**Equus caballus Thioredoxin domain-containing protein 17 (TXNDC17) [A0A9L0RY71]**

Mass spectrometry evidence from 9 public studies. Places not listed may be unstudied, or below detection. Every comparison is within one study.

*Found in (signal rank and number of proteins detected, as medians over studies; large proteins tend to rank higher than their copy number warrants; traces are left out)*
* superficial digital flexor tendon — no. 410 of 4600 (1 study)
* left atrium — no. 350 of 3100 (3 studies, 240 to 450)
* deep digital flexor tendon — no. 400 of 3900 (1 study)
* left ventricle — no. 400 of 3600 (2 studies, 330 to 480)
* right atrium — no. 440 of 3900 (2 studies, 320 to 560)
* common digital extensor tendon — no. 450 of 3800 (1 study)
* endometrium — no. 340 of 2000 (1 study)
* articular cartilage — no. 420 of 3000 (1 study)
* yolk sac fluid — no. 200 of 660 (1 study)
* right ventricle — no. 540 of 4600 (1 study)
* myofibroblasts — no. 690 of 3200 (1 study)
* dental pulp — no. 400 of 880 (1 study)